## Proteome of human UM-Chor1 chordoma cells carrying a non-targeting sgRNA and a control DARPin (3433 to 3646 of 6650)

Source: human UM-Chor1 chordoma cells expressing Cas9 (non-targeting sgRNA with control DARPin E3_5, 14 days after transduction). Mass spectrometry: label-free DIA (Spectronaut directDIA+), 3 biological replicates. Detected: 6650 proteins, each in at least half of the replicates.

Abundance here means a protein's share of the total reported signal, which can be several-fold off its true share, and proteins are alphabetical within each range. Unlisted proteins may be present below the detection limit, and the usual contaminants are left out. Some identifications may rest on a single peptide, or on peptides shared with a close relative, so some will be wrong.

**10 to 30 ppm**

| gene name | accession | protein name |
| --- | --- | --- |
| ABCD1 | P33897 | ATP-binding cassette sub-family D member 1 |
| ABTB2 | Q8N961 | Ankyrin repeat and BTB/POZ domain-containing protein 2 |
| ACAP2 | Q15057 | Arf-GAP with coiled-coil, ANK repeat and PH domain-containing protein 2 |
| ACY1 | Q03154 | Aminoacylase-1 |
| ADNP | Q9H2P0 | Activity-dependent neuroprotector homeobox protein |
| AGPAT2 | O15120 | 1-acyl-sn-glycerol-3-phosphate acyltransferase beta |
| ALKBH4 | Q9NXW9 | Alpha-ketoglutarate-dependent dioxygenase alkB homolog 4 |
| ANAPC7 | Q9UJX3 | Anaphase-promoting complex subunit 7 |
| AP3S2 | P59780 | AP-3 complex subunit sigma-2 |
| ARHGEF40 | Q8TER5 | Rho guanine nucleotide exchange factor 40 |
| ASAP1 | Q9ULH1 | Arf-GAP with SH3 domain, ANK repeat and PH domain-containing protein 1 |
| ASRGL1 | Q7L266 | Isoaspartyl peptidase/L-asparaginase |
| ATG101 | Q9BSB4 | Autophagy-related protein 101 |
| ATP6AP2 | O75787 | Renin receptor |
| AXL | P30530 | Tyrosine-protein kinase receptor UFO |
| BAG1 | Q99933 | BAG family molecular chaperone regulator 1 |
| BCAP29 | Q9UHQ4 | B-cell receptor-associated protein 29 |
| BCAS3 | Q9H6U6 | BCAS3 microtubule associated cell migration factor |
| BCKDHA | P12694 | 2-oxoisovalerate dehydrogenase subunit alpha, mitochondrial |
| C5orf22 | Q49AR2 | UPF0489 protein C5orf22 |
| CADM1 | Q9BY67 | Cell adhesion molecule 1 |
| CAPN7 | Q9Y6W3 | Calpain-7 |
| CCDC137 | Q6PK04 | Coiled-coil domain-containing protein 137 |
| CCDC25 | Q86WR0 | Coiled-coil domain-containing protein 25 |
| CCM2 | Q9BSQ5 | Cerebral cavernous malformations 2 protein |
| CDC34 | P49427 | Ubiquitin-conjugating enzyme E2 R1 |
| CDC42BPA | Q5VT25 | Serine/threonine-protein kinase MRCK alpha |
| CDC42BPB | Q9Y5S2 | Serine/threonine-protein kinase MRCK beta |
| CEP170 | Q5SW79 | Centrosomal protein of 170 kDa |
| CHMP1A | Q9HD42 | Charged multivesicular body protein 1a |
| CLN3 | Q13286 | Battenin |
| CLPP | Q16740 | ATP-dependent Clp protease proteolytic subunit, mitochondrial |
| CLPX | O76031 | ATP-dependent clpX-like chaperone, mitochondrial |
| CNOT3 | O75175 | CCR4-NOT transcription complex subunit 3 |
| CNOT9 | Q92600 | CCR4-NOT transcription complex subunit 9 |
| COG8 | Q96MW5 | Conserved oligomeric Golgi complex subunit 8 |
| CPS1 | P31327 | Carbamoyl-phosphate synthase [ammonia], mitochondrial |
| CRNKL1 | Q9BZJ0 | Crooked neck-like protein 1 |
| CSPG4 | Q6UVK1 | Chondroitin sulfate proteoglycan 4 |
| CTTNBP2NL | Q9P2B4 | CTTNBP2 N-terminal-like protein |
| CTU1 | Q7Z7A3 | Cytoplasmic tRNA 2-thiolation protein 1 |
| CTU2 | Q2VPK5 | Cytoplasmic tRNA 2-thiolation protein 2 |
| CUL4A | Q13619 | Cullin-4A |
| CYB561D2 | O14569 | Transmembrane reductase CYB561D2 |
| DAB2 | P98082 | Disabled homolog 2 |
| DDHD2 | O94830 | Triacylglycerol hydrolase DDHD2 |
| DDX20 | Q9UHI6 | Probable ATP-dependent RNA helicase DDX20 |
| DIP2B | Q9P265 | Disco-interacting protein 2 homolog B |
| DLG3 | Q92796 | Disks large homolog 3 |
| DNAJC3 | Q13217 | DnaJ homolog subfamily C member 3 |
| DOP1B | Q9Y3R5 | Protein DOP1B |
| DST | Q03001 | Dystonin |
| DYM | Q7RTS9 | Dymeclin |
| DYNLT3 | P51808 | Dynein light chain Tctex-type 3 |
| ECHDC1 | Q9NTX5 | Ethylmalonyl-CoA decarboxylase |
| EIF2AK3 | Q9NZJ5 | Eukaryotic translation initiation factor 2-alpha kinase 3 |
| ELP3 | Q9H9T3 | Elongator complex protein 3 |
| EPHX2 | P34913 | Bifunctional epoxide hydrolase 2 |
| EPN2 | O95208 | Epsin-2 |
| EPS15 | P42566 | Epidermal growth factor receptor substrate 15 |
| ERBIN | Q96RT1 | Erbin |
| ETFDH | Q16134 | Electron transfer flavoprotein-ubiquinone oxidoreductase, mitochondrial |
| EXOSC3 | Q9NQT5 | Exosome complex component RRP40 |
| FAM120C | Q9NX05 | Constitutive coactivator of PPAR-gamma-like protein 2 |
| FAM241B | Q96D05 | Protein FAM241B |
| FASTKD5 | Q7L8L6 | FAST kinase domain-containing protein 5, mitochondrial |
| FBXL12 | Q9NXK8 | F-box/LRR-repeat protein 12 |
| FER | P16591 | Tyrosine-protein kinase Fer |
| FLOT2 | Q14254 | Flotillin-2 |
| FMNL2 | Q96PY5 | Formin-like protein 2 |
| FNTB | P49356 | Protein farnesyltransferase subunit beta |
| FOXR1 | Q6PIV2 | Forkhead box protein R1 |
| FRG1 | Q14331 | Protein FRG1 |
| GALNT1 | Q10472 | Polypeptide N-acetylgalactosaminyltransferase 1 |
| GAMT | Q14353 | Guanidinoacetate N-methyltransferase |
| GCA | P28676 | Grancalcin |
| GGPS1 | O95749 | Geranylgeranyl pyrophosphate synthase |
| GPR180 | Q86V85 | Integral membrane protein GPR180 |
| GTF3C1 | Q12789 | General transcription factor 3C polypeptide 1 |
| GTF3C5 | Q9Y5Q8 | General transcription factor 3C polypeptide 5 |
| H2AZ1/H2AZ2 | P0C0S5 | Histone H2A.Z |
| HCCS | P53701 | Holocytochrome c-type synthase |
| HINT3 | Q9NQE9 | Adenosine 5'-monophosphoramidase HINT3 |
| HMBS | P08397 | Porphobilinogen deaminase |
| HPF1 | Q9NWY4 | Histone PARylation factor 1 |
| HSPA12A | O43301 | Heat shock 70 kDa protein 12A |
| IFRD2 | Q12894 | Interferon-related developmental regulator 2 |
| IKBKB | O14920 | Inhibitor of nuclear factor kappa-B kinase subunit beta |
| INPP4A | Q96PE3 | Inositol polyphosphate-4-phosphatase type I A |
| INTS3 | Q68E01 | Integrator complex subunit 3 |
| INTS9 | Q9NV88 | Integrator complex subunit 9 |
| IPO11 | Q9UI26 | Importin-11 |
| IPO13 | O94829 | Importin-13 |
| IRAK4 | Q9NWZ3 | Interleukin-1 receptor-associated kinase 4 |
| IRS1 | P35568 | Insulin receptor substrate 1 |
| ITFG1 | Q8TB96 | T-cell immunomodulatory protein |
| ITM2A | O43736 | Integral membrane protein 2A |
| ITPRID2 | P28290 | Protein ITPRID2 |
| KCNN4 | O15554 | Intermediate conductance calcium-activated potassium channel protein 4 |
| KIF11 | P52732 | Kinesin-like protein KIF11 |
| KNOP1 | Q1ED39 | Lysine-rich nucleolar protein 1 |
| LPCAT3 | Q6P1A2 | Lysophospholipid acyltransferase 5 |
| LYPLA2 | O95372 | Acyl-protein thioesterase 2 |
| MAPT | P10636 | Microtubule-associated protein tau |
| MARCHF5 | Q9NX47 | E3 ubiquitin-protein ligase MARCHF5 |
| MCRIP1 | C9JLW8 | Mapk-regulated corepressor-interacting protein 1 |
| MIOS | Q9NXC5 | GATOR2 complex protein MIOS |
| MPST | P25325 | 3-mercaptopyruvate sulfurtransferase |
| MRGBP | Q9NV56 | MRG/MORF4L-binding protein |
| MRPL53 | Q96EL3 | Large ribosomal subunit protein mL53 |
| MRPS10 | P82664 | Small ribosomal subunit protein uS10m |
| MRPS30 | Q9NP92 | Large ribosomal subunit protein mL65 |
| MRPS5 | P82675 | Small ribosomal subunit protein uS5m |
| MTA1 | Q13330 | Metastasis-associated protein MTA1 |
| MTMR10 | Q9NXD2 | Myotubularin-related protein 10 |
| MTX3 | Q5HYI7 | Metaxin-3 |
| MYH10 | P35580 | Myosin-10 |
| NDC1 | Q9BTX1 | Nucleoporin NDC1 |
| NDUFAF7 | Q7L592 | Protein arginine methyltransferase NDUFAF7, mitochondrial |
| NDUFS5 | O43920 | NADH dehydrogenase [ubiquinone] iron-sulfur protein 5 |
| NFKB1 | P19838 | Nuclear factor NF-kappa-B p105 subunit |
| NOC4L | Q9BVI4 | Nucleolar complex protein 4 homolog |
| NOL7 | Q9UMY1 | U3 small nucleolar RNA-associated protein NOL7 |
| NOM1 | Q5C9Z4 | Nucleolar MIF4G domain-containing protein 1 |
| NOP10 | Q9NPE3 | H/ACA ribonucleoprotein complex subunit 3 |
| NUDT2 | P50583 | Bis(5'-nucleosyl)-tetraphosphatase [asymmetrical] |
| NUMBL | Q9Y6R0 | Numb-like protein |
| OPA3 | Q9H6K4 | Optic atrophy 3 protein |
| PAF1 | Q8N7H5 | RNA polymerase II-associated factor 1 homolog |
| PARD3 | Q8TEW0 | Partitioning defective 3 homolog |
| PDE5A | O76074 | cGMP-specific 3',5'-cyclic phosphodiesterase |
| PFKFB2 | O60825 | 6-phosphofructo-2-kinase/fructose-2,6-bisphosphatase 2 |
| PHLDA3 | Q9Y5J5 | Pleckstrin homology-like domain family A member 3 |
| PLEKHA7 | Q6IQ23 | Pleckstrin homology domain-containing family A member 7 |
| PLRG1 | O43660 | Pleiotropic regulator 1 |
| POGZ | Q7Z3K3 | Pogo transposable element with ZNF domain |
| POLR1F | Q3B726 | DNA-directed RNA polymerase I subunit RPA43 |
| PPOX | P50336 | Protoporphyrinogen oxidase |
| PRPF38B | Q5VTL8 | Pre-mRNA-splicing factor 38B |
| PSMB10 | P40306 | Proteasome subunit beta type-10 |
| RABGEF1 | Q9UJ41 | Rab5 GDP/GTP exchange factor |
| RARS2 | Q5T160 | Probable arginine--tRNA ligase, mitochondrial |
| RBM33 | Q96EV2 | RNA-binding protein 33 |
| RBM4 | Q9BWF3 | RNA-binding protein 4 |
| RBPMS | Q93062 | RNA-binding protein with multiple splicing |
| REEP4 | Q9H6H4 | Receptor expression-enhancing protein 4 |
| RELL1 | Q8IUW5 | RELT-like protein 1 |
| RHBDD1 | Q8TEB9 | Rhomboid-related protein 4 |
| RIPK4 | P57078 | Receptor-interacting serine/threonine-protein kinase 4 |
| RMC1 | Q96DM3 | Regulator of MON1-CCZ1 complex |
| RNASE1 | P07998 | Ribonuclease pancreatic |
| RND3 | P61587 | Rho-related GTP-binding protein RhoE |
| RNF130 | Q86XS8 | E3 ubiquitin-protein ligase RNF130 |
| RP9 | Q8TA86 | Retinitis pigmentosa 9 protein |
| RPS4Y1 | P22090 | Small ribosomal subunit protein eS4, Y isoform 1 |
| RRAGC | Q9HB90 | Ras-related GTP-binding protein C |
| RRP1 | P56182 | Ribosomal RNA processing protein 1 homolog A |
| RRP15 | Q9Y3B9 | RRP15-like protein |
| RUSC1 | Q9BVN2 | AP-4 complex accessory subunit RUSC1 |
| SAAL1 | Q96ER3 | Protein SAAL1 |
| SELENOH | Q8IZQ5 | Selenoprotein H |
| SEPTIN5 | Q99719 | Septin-5 |
| SIRT3 | Q9NTG7 | NAD-dependent protein deacetylase sirtuin-3, mitochondrial |
| SLC35B1 | P78383 | Solute carrier family 35 member B1 |
| SLC4A7 | Q9Y6M7 | Sodium bicarbonate cotransporter 3 |
| SLC52A2 | Q9HAB3 | Solute carrier family 52, riboflavin transporter, member 2 |
| SNAP29 | O95721 | Synaptosomal-associated protein 29 |
| SNX11 | Q9Y5W9 | Sorting nexin-11 |
| SON | P18583 | Protein SON |
| SP110 | Q9HB58 | Sp110 nuclear body protein |
| SPIRE1 | Q08AE8 | Protein spire homolog 1 |
| SPTY2D1 | Q68D10 | Protein SPT2 homolog |
| SSU72 | Q9NP77 | RNA polymerase II subunit A C-terminal domain phosphatase SSU72 |
| STK25 | O00506 | Serine/threonine-protein kinase 25 |
| STX18 | Q9P2W9 | Syntaxin-18 |
| STX4 | Q12846 | Syntaxin-4 |
| SYNJ2BP | P57105 | Synaptojanin-2-binding protein |
| SYS1 | Q8N2H4 | Protein SYS1 homolog |
| TAB1 | Q15750 | TGF-beta-activated kinase 1 and MAP3K7-binding protein 1 |
| TAOK2 | Q9UL54 | Serine/threonine-protein kinase TAO2 |
| TBL3 | Q12788 | Transducin beta-like protein 3 |
| TFB2M | Q9H5Q4 | Dimethyladenosine transferase 2, mitochondrial |
| TFCP2 | Q12800 | Alpha-globin transcription factor CP2 |
| THEM4 | Q5T1C6 | Acyl-coenzyme A thioesterase THEM4 |
| TMEM120A | Q9BXJ8 | Transmembrane protein 120A |
| TMSB10 | P63313 | Thymosin beta-10 |
| TMX4 | Q9H1E5 | Thioredoxin-related transmembrane protein 4 |
| TOMM34 | Q15785 | Mitochondrial import receptor subunit TOM34 |
| TOR3A | Q9H497 | Torsin-3A |
| TRIM26 | Q12899 | Tripartite motif-containing protein 26 |
| TRIM4 | Q9C037 | E3 ubiquitin-protein ligase TRIM4 |
| TRIM65 | Q6PJ69 | E3 ubiquitin-protein ligase TRIM65 |
| TTC9 | Q92623 | Tetratricopeptide repeat protein 9A |
| TXNDC12 | O95881 | Thioredoxin domain-containing protein 12 |
| TXNL4A | P83876 | Thioredoxin-like protein 4A |
| UBAC2 | Q8NBM4 | Ubiquitin-associated domain-containing protein 2 |
| UBAP2 | Q5T6F2 | Ubiquitin-associated protein 2 |
| UBE2D2 | P62837 | Ubiquitin-conjugating enzyme E2 D2 |
| UBIAD1 | Q9Y5Z9 | UbiA prenyltransferase domain-containing protein 1 |
| UGCG | Q16739 | Ceramide glucosyltransferase |
| UNC119B | A6NIH7 | Protein unc-119 homolog B |
| UPF3B | Q9BZI7 | Regulator of nonsense transcripts 3B |
| URI1 | O94763 | Unconventional prefoldin RPB5 interactor 1 |
| USP24 | Q9UPU5 | Ubiquitin carboxyl-terminal hydrolase 24 |
| UTP14A | Q9BVJ6 | U3 small nucleolar RNA-associated protein 14 homolog A |
| VPS28 | Q9UK41 | Vacuolar protein sorting-associated protein 28 homolog |
| VPS50 | Q96JG6 | Syndetin |
| XPC | Q01831 | DNA repair protein complementing XP-C cells |
| YBEY | P58557 | Endoribonuclease YbeY |
| YIPF1 | Q9Y548 | Protein YIPF1 |
| YTHDC1 | Q96MU7 | YTH domain-containing protein 1 |
| ZFYVE16 | Q7Z3T8 | Zinc finger FYVE domain-containing protein 16 |
| ZFYVE19 | Q96K21 | Abscission/NoCut checkpoint regulator |
| ZGPAT | Q8N5A5 | Zinc finger CCCH-type with G patch domain-containing protein |